MYL1, Myosin light chain 1/3, skeletal muscle isoform in Bos taurus

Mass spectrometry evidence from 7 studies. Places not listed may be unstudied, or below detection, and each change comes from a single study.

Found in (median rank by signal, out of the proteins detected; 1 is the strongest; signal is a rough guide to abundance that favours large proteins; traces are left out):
  skeletal muscle — #12 of 580 (2 studies, 10 to 15)
  longissimus thoracis muscle — #13 of 600 (1 study)
  foodcrust — #36 of 230 (1 study)
  milk (Bos mutus with Bos taurus) — #140 of 410 (1 study)
  milk — #190 of 410 (1 study)
  myoblasts — #2000 of 4800 (1 study)

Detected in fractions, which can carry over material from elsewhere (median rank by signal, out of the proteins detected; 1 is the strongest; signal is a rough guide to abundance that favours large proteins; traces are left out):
  bone, hydroxylamine extract — #74 of 410 (1 study)
  bone, guanidine HCl extract — #110 of 620 (1 study)

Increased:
  primary bovine myoblast lines derived from skeletal muscle and expanded in culture; conventional differentiation medium vs undifferentiated myoblasts in myoblast medium: 3.5× (n=2)